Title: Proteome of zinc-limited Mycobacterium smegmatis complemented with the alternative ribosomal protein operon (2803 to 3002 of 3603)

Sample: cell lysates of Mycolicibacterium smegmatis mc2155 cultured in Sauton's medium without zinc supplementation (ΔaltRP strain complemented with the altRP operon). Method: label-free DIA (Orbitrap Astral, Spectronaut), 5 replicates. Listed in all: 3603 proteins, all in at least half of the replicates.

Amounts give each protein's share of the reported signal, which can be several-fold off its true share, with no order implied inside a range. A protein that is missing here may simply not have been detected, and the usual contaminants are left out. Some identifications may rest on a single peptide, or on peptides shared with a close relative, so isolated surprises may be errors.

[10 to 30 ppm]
{"Gene": "ctpE", "Name": "Calcium-transporting ATPase CtpE"}
{"Gene": "eutB", "Name": "Ethanolamine ammonia-lyase large subunit"}
{"Gene": "fdhD", "Name": "Sulfur carrier protein FdhD"}
{"Gene": "ftsQ", "Name": "Cell division protein FtsQ"}
{"Gene": "hutI", "Name": "Imidazolonepropionase"}
{"Gene": "hybC", "Name": "Hydrogenase-2, large subunit"}
{"Gene": "lerI", "Name": "L-erythrulose-1-phosphate isomerase"}
{"Gene": "lfrR", "Name": "HTH-type transcriptional repressor LfrR"}
{"Gene": "lnt", "Name": "Apolipoprotein N-acyltransferase"}
{"Gene": "mmpL", "Name": "MmpL"}
{"Gene": "MSMEG_0061", "Name": "Ftsk/spoiiie family protein"}
{"Gene": "MSMEG_0069", "Name": "Translation initiation factor IF-2 protein"}
{"Gene": "MSMEG_0113", "Name": "Taurine transport system permease protein TauC"}
{"Gene": "MSMEG_0152", "Name": "proton-translocating NAD(P)(+) transhydrogenase"}
{"Gene": "MSMEG_0192", "Name": "Transcriptional regulator, RpiR family protein"}
{"Gene": "MSMEG_0235", "Name": "Probable conserved membrane protein"}
{"Gene": "MSMEG_0296", "Name": "Transcriptional regulator, MarR family protein"}
{"Gene": "MSMEG_0320", "Name": "Phosphotriesterase"}
{"Gene": "MSMEG_0327", "Name": "Aldehyde dehydrogenase"}
{"Gene": "MSMEG_0442", "Name": "Tetracyclin repressor, C-all-alpha domain protein"}
{"Gene": "MSMEG_0472", "Name": "Lipoprotein"}
{"Gene": "MSMEG_0501", "Name": "Glucosamine-6-phosphate deaminase 1"}
{"Gene": "MSMEG_0586", "Name": "Stas domain, putative"}
{"Gene": "MSMEG_0598", "Name": "Lipoprotein"}
{"Gene": "MSMEG_0670", "Name": "FAD dependent oxidoreductase"}
{"Gene": "MSMEG_0679", "Name": "FHA domain-containing protein"}
{"Gene": "MSMEG_0699", "Name": "Conserved hypothetical proline rich protein"}
{"Gene": "MSMEG_0708", "Name": "Transcriptional regulator, LysR family protein"}
{"Gene": "MSMEG_0749", "Name": "Carbon monoxide dehydrogenase subunit G (CoxG) family protein"}
{"Gene": "MSMEG_0924", "Name": "Hydrolase, carbon-nitrogen family protein"}
{"Gene": "MSMEG_0973", "Name": "Conserved membrane protein"}
{"Gene": "MSMEG_0986", "Name": "RemM protein"}
{"Gene": "MSMEG_1185", "Name": "Transcriptional regulator, AsnC family protein"}
{"Gene": "MSMEG_1189", "Name": "Integral membrane protein"}
{"Gene": "MSMEG_1253", "Name": "Uncharacterized protein"}
{"Gene": "MSMEG_1262", "Name": "Uncharacterized protein"}
{"Gene": "MSMEG_1291", "Name": "Oxidoreductase"}
{"Gene": "MSMEG_1292", "Name": "FAD binding domain in molybdopterin dehydrogenase protein"}
{"Gene": "MSMEG_1303", "Name": "Transcriptional regulator"}
{"Gene": "MSMEG_1379", "Name": "FAD dependent oxidoreductase domain-containing protein"}
{"Gene": "MSMEG_1480", "Name": "Putative S-adenosyl-L-methionine-dependent methyltransferase MSMEG_1480/MSMEI_1444"}
{"Gene": "MSMEG_1502", "Name": "ABC transporter, ATP-binding protein"}
{"Gene": "MSMEG_1622", "Name": "DNA repair polymerase"}
{"Gene": "MSMEG_1666", "Name": "RNA polymerase sigma-70 factor"}
{"Gene": "MSMEG_1692", "Name": "ECF-family protein RNA polymerase sigma factor"}
{"Gene": "MSMEG_1928", "Name": "protein-serine/threonine phosphatase"}
{"Gene": "MSMEG_1936", "Name": "Peptidase metallopeptidase domain-containing protein"}
{"Gene": "MSMEG_1961", "Name": "ESX-1 secretion-associated protein EspA/EspE-like domain-containing protein"}
{"Gene": "MSMEG_1984", "Name": "Haloacetate dehalogenase H-1"}
{"Gene": "MSMEG_2144", "Name": "Uncharacterized protein"}
{"Gene": "MSMEG_2179", "Name": "Transcriptional regulatory protein"}
{"Gene": "MSMEG_2195", "Name": "Transcriptional regulator, TetR family protein"}
{"Gene": "MSMEG_2209", "Name": "Transcriptional regulator, GntR family protein"}
{"Gene": "MSMEG_2416", "Name": "Cell division initiation protein"}
{"Gene": "MSMEG_2439", "Name": "LppW protein"}
{"Gene": "MSMEG_2465", "Name": "Adenine deaminase"}
{"Gene": "MSMEG_2505", "Name": "Homoaconitate hydratase"}
{"Gene": "MSMEG_2591", "Name": "Uncharacterized protein"}
{"Gene": "MSMEG_2596", "Name": "Peptidase C26"}
{"Gene": "MSMEG_2599", "Name": "GntR-family protein transcriptional regulator"}
{"Gene": "MSMEG_2619", "Name": "Efflux protein"}
{"Gene": "MSMEG_2878", "Name": "Acyl-CoA dehydrogenase"}
{"Gene": "MSMEG_2924", "Name": "Permease binding-protein component"}
{"Gene": "MSMEG_2982", "Name": "Periplasmic binding protein"}
{"Gene": "MSMEG_3034", "Name": "Metallopeptidase, M24 family protein"}
{"Gene": "MSMEG_3113", "Name": "Carbohydrate kinase, fggy"}
{"Gene": "MSMEG_3229", "Name": "DUF4190 domain-containing protein"}
{"Gene": "MSMEG_3239", "Name": "Two-component system sensor kinase"}
{"Gene": "MSMEG_3274", "Name": "MerR-family protein transcriptional regulator"}
{"Gene": "MSMEG_3286", "Name": "Methyltransferase"}
{"Gene": "MSMEG_3344", "Name": "PE-PGRS family protein"}
{"Gene": "MSMEG_3360", "Name": "Transcriptional regulator, putative"}
{"Gene": "MSMEG_3449", "Name": "DNA-binding protein"}
{"Gene": "MSMEG_3602", "Name": "Ribose transport ATP-binding protein RbsA"}
{"Gene": "MSMEG_3785", "Name": "PfkB-family protein carbohydrate kinase"}
{"Gene": "MSMEG_3802", "Name": "Tetratricopeptide repeat family protein"}
{"Gene": "MSMEG_3905", "Name": "YlxP-like protein"}
{"Gene": "MSMEG_3978", "Name": "Beta-lactamase"}
{"Gene": "MSMEG_4005", "Name": "Calcium-binding protein"}
{"Gene": "MSMEG_4070", "Name": "Transcriptional regulator, TetR family protein, putative"}
{"Gene": "MSMEG_4093", "Name": "Oxidoreductase, aldo/keto reductase family protein"}
{"Gene": "MSMEG_4116", "Name": "3-hydroxybutyryl-CoA dehydrogenase"}
{"Gene": "MSMEG_4148", "Name": "Lipase"}
{"Gene": "MSMEG_4279", "Name": "Adenylate and Guanylate cyclase catalytic domain protein"}
{"Gene": "MSMEG_4302", "Name": "Adenylate cyclase, putative"}
{"Gene": "MSMEG_4354", "Name": "Dipeptide-binding protein of ABC transport system"}
{"Gene": "MSMEG_4641", "Name": "Salicylate hydroxylase"}
{"Gene": "MSMEG_4659", "Name": "GntR-family protein transcriptional regulator"}
{"Gene": "MSMEG_4665", "Name": "IolE protein"}
{"Gene": "MSMEG_4718", "Name": "Transcriptional regulator, TetR family protein"}
{"Gene": "MSMEG_4767", "Name": "Major facilitator superfamily protein permease"}
{"Gene": "MSMEG_4827", "Name": "Aminoglycoside phosphotransferase"}
{"Gene": "MSMEG_4888", "Name": "Periplasmic binding proteins and sugar binding domain of the LacI family protein, putative"}
{"Gene": "MSMEG_4963", "Name": "Peptide synthetase ScpsB, putative"}
{"Gene": "MSMEG_5014", "Name": "Copper-translocating P-type ATPase"}
{"Gene": "MSMEG_5046", "Name": "Drug transporter"}
{"Gene": "MSMEG_5091", "Name": "Uncharacterized protein"}
{"Gene": "MSMEG_5101", "Name": "ESX-1 secretion-associated protein"}
{"Gene": "MSMEG_5155", "Name": "Nitroreductase"}
{"Gene": "MSMEG_5190", "Name": "TetR-family protein transcriptional regulator"}
{"Gene": "MSMEG_5375", "Name": "GntR-family protein transcriptional regulator"}
{"Gene": "MSMEG_5517", "Name": "Integral membrane protein"}
{"Gene": "MSMEG_5629", "Name": "SMP-30/Gluconolactonase/LRE-like region domain-containing protein"}
{"Gene": "MSMEG_5637", "Name": "Penicillin-binding protein 4"}
{"Gene": "MSMEG_5663", "Name": "histidine kinase"}
{"Gene": "MSMEG_5685", "Name": "DNA-binding protein"}
{"Gene": "MSMEG_5704", "Name": "Uncharacterized protein"}
{"Gene": "MSMEG_5775", "Name": "LytR/CpsA/Psr family protein"}
{"Gene": "MSMEG_5870", "Name": "histidine kinase"}
{"Gene": "MSMEG_5878", "Name": "Cutinase"}
{"Gene": "MSMEG_5886", "Name": "Enoyl-CoA hydratase"}
{"Gene": "MSMEG_5898", "Name": "Virulence factor Mce family protein"}
{"Gene": "MSMEG_5902", "Name": "ABC transporter permease"}
{"Gene": "MSMEG_5906", "Name": "Acyl-CoA dehydrogenase"}
{"Gene": "MSMEG_6004", "Name": "Oxidoreductase, 2-nitropropane dioxygenase family protein"}
{"Gene": "MSMEG_6062", "Name": "Fe uptake system permease"}
{"Gene": "MSMEG_6141", "Name": "N-acyl-D-glutamate amidohydrolase"}
{"Gene": "MSMEG_6174", "Name": "Transcriptional regulator, IclR family protein"}
{"Gene": "MSMEG_6206", "Name": "non-specific serine/threonine protein kinase"}
{"Gene": "MSMEG_6267", "Name": "Thiocyanate hydrolase gamma subunit"}
{"Gene": "MSMEG_6318", "Name": "Diol dehydratase reactivation protein"}
{"Gene": "MSMEG_6322", "Name": "Diacylglycerol O-acyltransferase"}
{"Gene": "MSMEG_6445", "Name": "PHP domain protein"}
{"Gene": "MSMEG_6474", "Name": "Nucleoside-diphosphate-sugar epimerase"}
{"Gene": "MSMEG_6508", "Name": "MarR-family protein transcriptional regulator"}
{"Gene": "MSMEG_6573", "Name": "DUF222 domain-containing protein"}
{"Gene": "MSMEG_6616", "Name": "S-(Hydroxymethyl)glutathione dehydrogenase"}
{"Gene": "MSMEG_6748", "Name": "ATPase component of ABC transporters with duplicated ATPase domains"}
{"Gene": "MSMEG_6776", "Name": "Transcriptional regulator, LysR family protein"}
{"Gene": "MSMEG_6842", "Name": "2,2-dialkylglycine decarboxylase"}
{"Gene": "MSMEG_6908", "Name": "HTH-type transcriptional regulator"}
{"Gene": "MSMEG_6911", "Name": "ABC transporter, ATP-binding protein GluA"}
{"Gene": "octT", "Name": "Diglucosylglycerate octanoyltransferase"}
{"Gene": "pabB", "Name": "Para-aminobenzoate synthase, component I"}
{"Gene": "phd", "Name": "Antitoxin Phd"}
{"Gene": "rnz", "Name": "Ribonuclease Z"}
{"Gene": "ruvC", "Name": "Crossover junction endodeoxyribonuclease RuvC"}
{"Gene": "smpB", "Name": "SsrA-binding protein"}
{"Gene": "tag", "Name": "DNA-3-methyladenine glycosylase I"}
{"Gene": "thpD", "Name": "Ectoine hydroxylase"}
{"Gene": "xylA", "Name": "Xylose isomerase"}

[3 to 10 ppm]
{"Gene": "glfT1", "Name": "Galactofuranosyltransferase GlfT1"}
{"Gene": "hutF", "Name": "Formiminoglutamate deiminase"}
{"Gene": "mntH", "Name": "Divalent metal cation transporter MntH"}
{"Gene": "MSMEG_0079", "Name": "Transmembrane protein"}
{"Gene": "MSMEG_0116", "Name": "Taurine import ATP-binding protein TauB"}
{"Gene": "MSMEG_0118", "Name": "Zinc finger CGNR domain-containing protein"}
{"Gene": "MSMEG_0143", "Name": "Probable conserved mce associated membrane protein"}
{"Gene": "MSMEG_0259", "Name": "Enoyl-CoA hydratase/isomerase"}
{"Gene": "MSMEG_0523", "Name": "DNA-binding protein"}
{"Gene": "MSMEG_0544", "Name": "Transcriptional regulator"}
{"Gene": "MSMEG_0684", "Name": "Aldehyde oxidase and xanthine dehydrogenase, molybdopterin binding"}
{"Gene": "MSMEG_0696", "Name": "Alanine-rich protein"}
{"Gene": "MSMEG_0886", "Name": "non-specific serine/threonine protein kinase"}
{"Gene": "MSMEG_0980", "Name": "Signal transduction histidine kinase"}
{"Gene": "MSMEG_1007", "Name": "Probable membrane transporter protein"}
{"Gene": "MSMEG_1332", "Name": "Secreted protein"}
{"Gene": "MSMEG_1391", "Name": "Transcriptional regulator, LysR family protein"}
{"Gene": "MSMEG_1797", "Name": "Salicylate esterase"}
{"Gene": "MSMEG_1945", "Name": "Ion channel membrane protein"}
{"Gene": "MSMEG_1998", "Name": "Hydrolase, alpha/beta fold family protein"}
{"Gene": "MSMEG_2038", "Name": "Monooxygenase, flavin-binding family protein"}
{"Gene": "MSMEG_2071", "Name": "Transcriptional regulator, TetR family protein"}
{"Gene": "MSMEG_2194", "Name": "MerR-family protein transcriptional regulator"}
{"Gene": "MSMEG_2946", "Name": "Transmembrane protein"}
{"Gene": "MSMEG_2990", "Name": "Fe-S protein, radical SAM family protein"}
{"Gene": "MSMEG_3098", "Name": "ATPase"}
{"Gene": "MSMEG_3120", "Name": "Probable alpha-(1->6)-mannopyranosyltransferase MSMEG_3120/MSMEI_3041"}
{"Gene": "MSMEG_3780", "Name": "Adenylate and Guanylate cyclase catalytic domain protein"}
{"Gene": "MSMEG_3807", "Name": "TetR-type regulator"}
{"Gene": "MSMEG_3976", "Name": "DNA-binding protein"}
{"Gene": "MSMEG_4175", "Name": "Transcriptional regulator, ArsR family protein"}
{"Gene": "MSMEG_4264", "Name": "Transmembrane protein"}
{"Gene": "MSMEG_4391", "Name": "Dibenzothiophene monooxygenase"}
{"Gene": "MSMEG_4740", "Name": "Glycosyltransferase family protein 28"}
{"Gene": "MSMEG_4893", "Name": "Neutral zinc metallopeptidase"}
{"Gene": "MSMEG_4983", "Name": "Transcriptional regulator, TetR family protein"}
{"Gene": "MSMEG_5124", "Name": "2,4-dienoyl-coA reductase"}
{"Gene": "MSMEG_5136", "Name": "Helix-turn-helix motif"}
{"Gene": "MSMEG_5142", "Name": "Beta-glucosidase"}
{"Gene": "MSMEG_5173", "Name": "O-methyltransferase, putative"}
{"Gene": "MSMEG_5307", "Name": "TetR-family protein transcriptional regulator"}
{"Gene": "MSMEG_5318", "Name": "Glutamine ABC transporter, permease/substrate-binding protein"}
{"Gene": "MSMEG_5451", "Name": "Alkylated DNA repair protein"}
{"Gene": "MSMEG_5609", "Name": "Dioxygenase"}
{"Gene": "MSMEG_5643", "Name": "Cullin, a subunit of E3 ubiquitin ligase"}
{"Gene": "MSMEG_5657", "Name": "Transcriptional regulator, LysR family protein"}
{"Gene": "MSMEG_5930", "Name": "Sulfotransferase"}
{"Gene": "MSMEG_5968", "Name": "Polysaccharide biosynthesis protein"}
{"Gene": "MSMEG_6288", "Name": "Transmembrane protein"}
{"Gene": "MSMEG_6338", "Name": "Phosphoglycerate mutase family protein, putative"}
{"Gene": "MSMEG_6468", "Name": "3-methyladenine DNA glycosylase"}
{"Gene": "MSMEG_6532", "Name": "Transcriptional regulatory protein"}
{"Gene": "MSMEG_6620", "Name": "Uncharacterized protein"}
{"Gene": "MSMEG_6649", "Name": "Methylenetetrahydrofolate reductase"}
{"Gene": "MSMEG_6752", "Name": "Glucanase"}
{"Gene": "MSMEG_6790", "Name": "AP endonuclease, family protein 2"}
{"Gene": "nadA", "Name": "Quinolinate synthase"}
{"Gene": "recO", "Name": "DNA repair protein RecO"}
{"Gene": "speB", "Name": "Agmatinase"}